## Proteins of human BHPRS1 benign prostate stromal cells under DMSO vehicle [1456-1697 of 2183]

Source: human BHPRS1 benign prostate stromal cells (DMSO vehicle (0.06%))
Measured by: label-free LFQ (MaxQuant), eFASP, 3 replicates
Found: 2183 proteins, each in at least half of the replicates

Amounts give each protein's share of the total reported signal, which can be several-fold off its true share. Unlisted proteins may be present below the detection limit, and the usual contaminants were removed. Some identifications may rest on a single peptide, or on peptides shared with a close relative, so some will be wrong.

| gene | accession | name | abundance (ppm) |
| --- | --- | --- | --- |
| ARHGEF2 | Q92974 | Rho guanine nucleotide exchange factor 2 | 45 |
| MAN2A1 | Q16706 | Alpha-mannosidase 2 | 45 |
| BAG6 | P46379 | Large proline-rich protein BAG6 | 45 |
| TXNDC12 | O95881 | Thioredoxin domain-containing protein 12 | 44 |
| PYM1 | Q9BRP8 | Partner of Y14 and mago | 44 |
| CPOX | P36551 | Oxygen-dependent coproporphyrinogen-III oxidase, mitochondrial | 44 |
| NIBAN1 | Q9BZQ8 | Protein Niban 1 | 44 |
| DYNLL2 | Q96FJ2 | Dynein light chain 2, cytoplasmic | 44 |
| SLC30A7 | Q8NEW0 | Zinc transporter 7 | 44 |
| NDUFAF2 | Q8N183 | NADH dehydrogenase [ubiquinone] 1 alpha subcomplex assembly factor 2 | 44 |
| FYCO1 | Q9BQS8 | FYVE and coiled-coil domain-containing protein 1 | 44 |
| CUL1 | Q13616 | Cullin-1 | 44 |
| CYRIB | Q9NUQ9 | CYFIP-related Rac1 interactor B | 44 |
| DDX42 | Q86XP3 | ATP-dependent RNA helicase DDX42 | 44 |
| ELOVL1 | Q9BW60 | Very long chain fatty acid elongase 1 | 44 |
| COPS8 | Q99627 | COP9 signalosome complex subunit 8 | 44 |
| APP | P05067 | Amyloid-beta precursor protein | 44 |
| SRSF10 | O75494 | Serine/arginine-rich splicing factor 10 | 44 |
| RRP12 | Q5JTH9 | RRP12-like protein | 43 |
| RO60 | P10155 | RNA-binding protein RO60 | 43 |
| ALDH1L2 | Q3SY69 | Mitochondrial 10-formyltetrahydrofolate dehydrogenase | 43 |
| DAP3 | P51398 | Small ribosomal subunit protein mS29 | 43 |
| TMCO1 | Q9UM00 | Calcium load-activated calcium channel | 43 |
| DAZAP1 | Q96EP5 | DAZ-associated protein 1 | 43 |
| DIABLO | Q9NR28 | Diablo IAP-binding mitochondrial protein | 43 |
| DNAJC9 | Q8WXX5 | DnaJ homolog subfamily C member 9 | 43 |
| SNRNP40 | Q96DI7 | U5 small nuclear ribonucleoprotein 40 kDa protein | 43 |
| PTRH2 | Q9Y3E5 | Peptidyl-tRNA hydrolase 2, mitochondrial | 43 |
| SMS | P52788 | Spermine synthase | 42 |
| NUP155 | O75694 | Nuclear pore complex protein Nup155 | 42 |
| AP2A2 | O94973 | AP-2 complex subunit alpha-2 | 42 |
| MYL9 | P24844 | Myosin regulatory light polypeptide 9 | 42 |
| ABCD3 | P28288 | ATP-binding cassette sub-family D member 3 | 42 |
| ABRACL | Q9P1F3 | Costars family protein ABRACL | 42 |
| MRPL37 | Q9BZE1 | Large ribosomal subunit protein mL37 | 42 |
| NAE1 | Q13564 | NEDD8-activating enzyme E1 regulatory subunit | 42 |
| EIF2AK2 | P19525 | Interferon-induced, double-stranded RNA-activated protein kinase | 42 |
| SF3A2 | Q15428 | Splicing factor 3A subunit 2 | 42 |
| GTPBP4 | Q9BZE4 | GTP-binding protein 4 | 42 |
| C4B | P0C0L5 | Complement C4-B | 42 |
| MRPS18B | Q9Y676 | Small ribosomal subunit protein mS40 | 42 |
| MAGED2 | Q9UNF1 | Melanoma-associated antigen D2 | 41 |
| CDC5L | Q99459 | Cell division cycle 5-like protein | 41 |
| SELENBP1 | Q13228 | Methanethiol oxidase | 41 |
| MYO18A | Q92614 | Unconventional myosin-XVIIIa | 41 |
| SMCHD1 | A6NHR9 | Structural maintenance of chromosomes flexible hinge domain-containing protein 1 | 41 |
| SACM1L | Q9NTJ5 | Phosphatidylinositol-3-phosphatase SAC1 | 41 |
| UBL5 | Q9BZL1 | Ubiquitin-like protein 5 | 41 |
| MPG | P29372 | DNA-3-methyladenine glycosylase | 41 |
| PBDC1 | Q9BVG4 | Protein PBDC1 | 41 |
| DYNLT1 | P63172 | Dynein light chain Tctex-type 1 | 41 |
| TJP1 | Q07157 | Tight junction protein 1 | 41 |
| DCPS | Q96C86 | m7GpppX diphosphatase | 41 |
| EMC2 | Q15006 | ER membrane protein complex subunit 2 | 40 |
| SLK | Q9H2G2 | STE20-like serine/threonine-protein kinase | 40 |
| SART1 | O43290 | U4/U6.U5 tri-snRNP-associated protein 1 | 40 |
| RAB18 | Q9NP72 | Ras-related protein Rab-18 | 40 |
| NIPSNAP1 | Q9BPW8 | Protein NipSnap homolog 1 | 40 |
| PTP4A2 | Q12974 | Protein tyrosine phosphatase type IVA 2 | 40 |
| FIS1 | Q9Y3D6 | Mitochondrial fission 1 protein | 40 |
| NUP98 | P52948 | Nuclear pore complex protein Nup98-Nup96 | 40 |
| HYPK | Q9NX55 | Huntingtin-interacting protein K | 40 |
| BAG3 | O95817 | BAG family molecular chaperone regulator 3 | 40 |
| WASHC5 | Q12768 | WASH complex subunit 5 | 40 |
| MRPS31 | Q92665 | Small ribosomal subunit protein mS31 | 40 |
| GPD2 | P43304 | Glycerol-3-phosphate dehydrogenase, mitochondrial | 40 |
| NHERF2 | Q15599 | Na(+)/H(+) exchange regulatory cofactor NHE-RF2 | 40 |
| NDUFV2 | P19404 | NADH dehydrogenase [ubiquinone] flavoprotein 2, mitochondrial | 40 |
| GNAI3 | P08754 | Guanine nucleotide-binding protein G(i) subunit alpha-3 | 40 |
| PGM2 | Q96G03 | Phosphopentomutase | 40 |
| ATP6AP2 | O75787 | Renin receptor | 40 |
| OXCT1 | P55809 | Succinyl-CoA:3-ketoacid coenzyme A transferase 1, mitochondrial | 40 |
| CHP1 | Q99653 | Calcineurin B homologous protein 1 | 40 |
| GBP1 | P32455 | Guanylate-binding protein 1 | 40 |
| EXOSC3 | Q9NQT5 | Exosome complex component RRP40 | 39 |
| PPP2R5A | Q15172 | Serine/threonine-protein phosphatase 2A 56 kDa regulatory subunit alpha isoform | 39 |
| PPP2R2A | P63151 | Serine/threonine-protein phosphatase 2A 55 kDa regulatory subunit B alpha isoform | 39 |
| MRPL9 | Q9BYD2 | Large ribosomal subunit protein bL9m | 39 |
| MOV10 | Q9HCE1 | Helicase MOV-10 | 39 |
| RALA | P11233 | Ras-related protein Ral-A | 38 |
| CTBP2 | P56545 | C-terminal-binding protein 2 | 38 |
| ACOT9 | Q9Y305 | Acyl-coenzyme A thioesterase 9, mitochondrial | 38 |
| PEA15 | Q15121 | Astrocytic phosphoprotein PEA-15 | 38 |
| GORASP2 | Q9H8Y8 | Golgi reassembly-stacking protein 2 | 38 |
| SEC63 | Q9UGP8 | Translocation protein SEC63 homolog | 38 |
| SNX18 | Q96RF0 | Sorting nexin-18 | 38 |
| SPR | P35270 | Sepiapterin reductase | 38 |
| MRPL11 | Q9Y3B7 | Large ribosomal subunit protein uL11m | 38 |
| PITPNB | P48739 | Phosphatidylinositol transfer protein beta isoform | 38 |
| MRPS16 | Q9Y3D3 | Small ribosomal subunit protein bS16m | 38 |
| WDR18 | Q9BV38 | WD repeat-containing protein 18 | 38 |
| QDPR | P09417 | Dihydropteridine reductase | 38 |
| MCCC2 | Q9HCC0 | Methylcrotonoyl-CoA carboxylase beta chain, mitochondrial | 38 |
| GIPC1 | O14908 | PDZ domain-containing protein GIPC1 | 38 |
| LAMTOR1 | Q6IAA8 | Ragulator complex protein LAMTOR1 | 38 |
| USP10 | Q14694 | Ubiquitin carboxyl-terminal hydrolase 10 | 37 |
| CSTF2 | P33240 | Cleavage stimulation factor subunit 2 | 37 |
| UCHL5 | Q9Y5K5 | Ubiquitin carboxyl-terminal hydrolase isozyme L5 | 37 |
| SNX9 | Q9Y5X1 | Sorting nexin-9 | 37 |
| CCDC124 | Q96CT7 | Coiled-coil domain-containing protein 124 | 37 |
| ATP6V1H | Q9UI12 | V-type proton ATPase subunit H | 37 |
| ITPA | Q9BY32 | Inosine triphosphate pyrophosphatase | 37 |
| GBF1 | Q92538 | Golgi-specific brefeldin A-resistance guanine nucleotide exchange factor 1 | 37 |
| GMFB | P60983 | Glia maturation factor beta | 37 |
| GCLC | P48506 | Glutamate--cysteine ligase catalytic subunit | 37 |
| SRPK1 | Q96SB4 | SRSF protein kinase 1 | 36 |
| GAPVD1 | Q14C86 | GTPase-activating protein and VPS9 domain-containing protein 1 | 36 |
| FBLIM1 | Q8WUP2 | Filamin-binding LIM protein 1 | 36 |
| NDUFB4 | O95168 | NADH dehydrogenase [ubiquinone] 1 beta subcomplex subunit 4 | 36 |
| AGA | P20933 | N(4)-(beta-N-acetylglucosaminyl)-L-asparaginase | 36 |
| JPT2 | Q9H910 | Jupiter microtubule associated homolog 2 | 36 |
| GFM1 | Q96RP9 | Elongation factor G, mitochondrial | 36 |
| NENF | Q9UMX5 | Neudesin | 36 |
| HAT1 | O14929 | Histone acetyltransferase type B catalytic subunit | 36 |
| GATD3 | P0DPI2 | Glutamine amidotransferase-like class 1 domain-containing protein 3, mitochondrial | 36 |
| MIPEP | Q99797 | Mitochondrial intermediate peptidase | 36 |
| TIAL1 | Q01085 | Nucleolysin TIAR | 36 |
| RPL38 | P63173 | Large ribosomal subunit protein eL38 | 36 |
| BLMH | Q13867 | Bleomycin hydrolase | 36 |
| CCAR1 | Q8IX12 | Cell division cycle and apoptosis regulator protein 1 | 35 |
| PUM3 | Q15397 | Pumilio homolog 3 | 35 |
| SPART | Q8N0X7 | Spartin | 35 |
| ZFR | Q96KR1 | Zinc finger RNA-binding protein | 35 |
| MRC2 | Q9UBG0 | C-type mannose receptor 2 | 35 |
| TIMP1 | P01033 | Metalloproteinase inhibitor 1 | 35 |
| SRXN1 | Q9BYN0 | Sulfiredoxin-1 | 35 |
| NDUFA8 | P51970 | NADH dehydrogenase [ubiquinone] 1 alpha subcomplex subunit 8 | 35 |
| BPNT1 | O95861 | 3'(2'),5'-bisphosphate nucleotidase 1 | 35 |
| GLRX5 | Q86SX6 | Glutaredoxin-related protein 5, mitochondrial | 35 |
| STRN3 | Q13033 | Striatin-3 | 35 |
| RRP1 | P56182 | Ribosomal RNA processing protein 1 homolog A | 35 |
| MRPS27 | Q92552 | Small ribosomal subunit protein mS27 | 35 |
| ENSA | O43768 | Alpha-endosulfine | 35 |
| NEDD8 | Q15843 | Ubiquitin-like protein NEDD8 | 34 |
| ATP6V0A1 | Q93050 | V-type proton ATPase 116 kDa subunit a 1 | 34 |
| HDGFL2 | Q7Z4V5 | Hepatoma-derived growth factor-related protein 2 | 34 |
| HADH | Q16836 | Hydroxyacyl-coenzyme A dehydrogenase, mitochondrial | 34 |
| PES1 | O00541 | Pescadillo homolog | 34 |
| HERC4 | Q5GLZ8 | Probable E3 ubiquitin-protein ligase HERC4 | 34 |
| PPIL1 | Q9Y3C6 | Peptidyl-prolyl cis-trans isomerase-like 1 | 34 |
| MCM5 | P33992 | DNA replication licensing factor MCM5 | 34 |
| SAP18 | O00422 | Histone deacetylase complex subunit SAP18 | 34 |
| MVK | Q03426 | Mevalonate kinase | 34 |
| NCBP1 | Q09161 | Nuclear cap-binding protein subunit 1 | 34 |
| WDR77 | Q9BQA1 | Methylosome protein WDR77 | 34 |
| FECH | P22830 | Ferrochelatase, mitochondrial | 34 |
| DDAH1 | O94760 | N(G),N(G)-dimethylarginine dimethylaminohydrolase 1 | 34 |
| FAP | Q12884 | Prolyl endopeptidase FAP | 34 |
| SPCS1 | Q9Y6A9 | Signal peptidase complex subunit 1 | 34 |
| FKBP8 | Q14318 | Peptidyl-prolyl cis-trans isomerase FKBP8 | 34 |
| CELF1 | Q92879 | CUGBP Elav-like family member 1 | 34 |
| SCARB1 | Q8WTV0 | Scavenger receptor class B member 1 | 34 |
| IST1 | P53990 | IST1 homolog | 34 |
| SRA1 | Q9HD15 | Steroid receptor RNA activator 1 | 34 |
| NDUFA12 | Q9UI09 | NADH dehydrogenase [ubiquinone] 1 alpha subcomplex subunit 12 | 34 |
| SERPINB2 | P05120 | Plasminogen activator inhibitor 2 | 33 |
| PTPA | Q15257 | Serine/threonine-protein phosphatase 2A activator | 33 |
| PHF5A | Q7RTV0 | PHD finger-like domain-containing protein 5A | 33 |
| SART3 | Q15020 | Spliceosome associated factor 3, U4/U6 recycling protein | 33 |
| RAB8A | P61006 | Ras-related protein Rab-8A | 33 |
| TM9SF3 | Q9HD45 | Transmembrane 9 superfamily member 3 | 33 |
| FAHD1 | Q6P587 | Oxaloacetate tautomerase FAHD1, mitochondrial | 33 |
| CYP51A1 | Q16850 | Lanosterol 14-alpha demethylase | 33 |
| DDX18 | Q9NVP1 | ATP-dependent RNA helicase DDX18 | 33 |
| PRPF31 | Q8WWY3 | U4/U6 small nuclear ribonucleoprotein Prp31 | 33 |
| MRPL44 | Q9H9J2 | Large ribosomal subunit protein mL44 | 33 |
| MRTO4 | Q9UKD2 | mRNA turnover protein 4 homolog | 33 |
| RND3 | P61587 | Rho-related GTP-binding protein RhoE | 33 |
| PDCD10 | Q9BUL8 | Programmed cell death protein 10 | 33 |
| PDHX | O00330 | Pyruvate dehydrogenase protein X component, mitochondrial | 33 |
| EIF4G3 | O43432 | Eukaryotic translation initiation factor 4 gamma 3 | 33 |
| MSMO1 | Q15800 | Methylsterol monooxygenase 1 | 33 |
| EMG1 | Q92979 | Ribosomal RNA small subunit methyltransferase NEP1 | 33 |
| SMAP | O00193 | Small acidic protein | 33 |
| UFL1 | O94874 | E3 UFM1-protein ligase 1 | 33 |
| MCM4 | P33991 | DNA replication licensing factor MCM4 | 32 |
| SLC35F6 | Q8N357 | Solute carrier family 35 member F6 | 32 |
| UBTF | P17480 | Nucleolar transcription factor 1 | 32 |
| PREP | P48147 | Prolyl endopeptidase | 32 |
| MRPL50 | Q8N5N7 | Large ribosomal subunit protein mL50 | 32 |
| RANBP3 | Q9H6Z4 | Ran-binding protein 3 | 32 |
| NFS1 | Q9Y697 | Cysteine desulfurase | 32 |
| COPZ1 | P61923 | Coatomer subunit zeta-1 | 32 |
| AFG3L2 | Q9Y4W6 | Mitochondrial inner membrane m-AAA protease component AFG3L2 | 32 |
| TMED1 | Q13445 | Transmembrane emp24 domain-containing protein 1 | 32 |
| CPT2 | P23786 | Carnitine O-palmitoyltransferase 2, mitochondrial | 32 |
| NOC2L | Q9Y3T9 | Nucleolar complex protein 2 homolog | 32 |
| SRP19 | P09132 | Signal recognition particle 19 kDa protein | 32 |
| SSR3 | Q9UNL2 | Translocon-associated protein subunit gamma | 32 |
| CDK5RAP3 | Q96JB5 | CDK5 regulatory subunit-associated protein 3 | 32 |
| RMDN1 | Q96DB5 | Regulator of microtubule dynamics protein 1 | 32 |
| WASH3P | C4AMC7 | Putative WAS protein family homolog 3 | 32 |
| FAM3C | Q92520 | Protein FAM3C | 31 |
| SV2A | Q7L0J3 | Synaptic vesicle glycoprotein 2A | 31 |
| MAN2B1 | O00754 | Lysosomal alpha-mannosidase | 31 |
| SMARCC2 | Q8TAQ2 | SWI/SNF complex subunit SMARCC2 | 31 |
| AGPS | O00116 | Alkyldihydroxyacetonephosphate synthase, peroxisomal | 31 |
| MRPL47 | Q9HD33 | Large ribosomal subunit protein uL29m | 31 |
| OPTN | Q96CV9 | Optineurin | 31 |
| CHTOP | Q9Y3Y2 | Chromatin target of PRMT1 protein | 31 |
| KCTD12 | Q96CX2 | BTB/POZ domain-containing protein KCTD12 | 31 |
| PTGES2 | Q9H7Z7 | Prostaglandin E synthase 2 | 31 |
| PLA2G4A | P47712 | Cytosolic phospholipase A2 | 31 |
| ABHD12 | Q8N2K0 | Lysophosphatidylserine lipase ABHD12 | 31 |
| AACS | Q86V21 | Acetoacetyl-CoA synthetase | 31 |
| PSMD10 | O75832 | 26S proteasome non-ATPase regulatory subunit 10 | 31 |
| PRCP | P42785 | Lysosomal Pro-X carboxypeptidase | 31 |
| PROCR | Q9UNN8 | Endothelial protein C receptor | 31 |
| ATG3 | Q9NT62 | Ubiquitin-like-conjugating enzyme ATG3 | 30 |
| NPC1 | O15118 | NPC intracellular cholesterol transporter 1 | 30 |
| CLIP2 | Q9UDT6 | CAP-Gly domain-containing linker protein 2 | 30 |
| ERLIN1 | O75477 | Erlin-1 | 30 |
| CLIP1 | P30622 | CAP-Gly domain-containing linker protein 1 | 30 |
| STK24 | Q9Y6E0 | Serine/threonine-protein kinase 24 | 30 |
| GMPR2 | Q9P2T1 | GMP reductase 2 | 30 |
| RCN2 | Q14257 | Reticulocalbin-2 | 30 |
| EIF4A2 | Q14240 | Eukaryotic initiation factor 4A-II | 30 |
| KGD4 | P82909 | Alpha-ketoglutarate dehydrogenase component 4 | 30 |
| TRIP13 | Q15645 | Pachytene checkpoint protein 2 homolog | 30 |
| SEC23B | Q15437 | Protein transport protein Sec23B | 30 |
| RHEB | Q15382 | GTP-binding protein Rheb | 30 |
| AP1M1 | Q9BXS5 | AP-1 complex subunit mu-1 | 30 |
| BUD31 | P41223 | Protein BUD31 homolog | 29 |
| ITM2B | Q9Y287 | Integral membrane protein 2B | 29 |
| NUCB1 | Q02818 | Nucleobindin-1 | 29 |
| HACD3 | Q9P035 | Very-long-chain (3R)-3-hydroxyacyl-CoA dehydratase 3 | 29 |
| RRAS | P10301 | Ras-related protein R-Ras | 29 |
| PPP5C | P53041 | Serine/threonine-protein phosphatase 5 | 29 |
| AKAP12 | Q02952 | A-kinase anchor protein 12 | 29 |
| LNPEP | Q9UIQ6 | Leucyl-cystinyl aminopeptidase | 29 |
| CYB5R1 | Q9UHQ9 | NADH-cytochrome b5 reductase 1 | 29 |
| MRPL46 | Q9H2W6 | Large ribosomal subunit protein mL46 | 29 |
| PPCS | Q9HAB8 | Phosphopantothenate--cysteine ligase | 29 |
| STAT6 | P42226 | Signal transducer and activator of transcription 6 | 29 |
| PGP | A6NDG6 | Glycerol-3-phosphate phosphatase | 29 |
| TOR1AIP2 | Q8NFQ8 | Torsin-1A-interacting protein 2 | 29 |
| CAP2 | P40123 | Adenylyl cyclase-associated protein 2 | 28 |
| ERGIC3 | Q9Y282 | Endoplasmic reticulum-Golgi intermediate compartment protein 3 | 28 |
| HGF | P14210 | Hepatocyte growth factor | 28 |
| PDCD6 | O75340 | Programmed cell death protein 6 | 28 |
| RBPMS | Q93062 | RNA-binding protein with multiple splicing | 28 |
| PI4K2A | Q9BTU6 | Phosphatidylinositol 4-kinase type 2-alpha | 28 |